Title: GLYMA_15G022700 (Ribosomal eL28/Mak16 domain-containing protein) in Glycine max

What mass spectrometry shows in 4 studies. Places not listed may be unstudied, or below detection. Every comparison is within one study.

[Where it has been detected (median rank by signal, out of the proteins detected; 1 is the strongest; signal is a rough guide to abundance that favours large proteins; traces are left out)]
- leaf [rank 670 of 4500 (2 studies, 660 to 680)]
- alternative protein food [rank 690 of 4300 (1 study)]
- tempeh (microbial community with Glycine max) [rank 500 of 1100 (1 study)]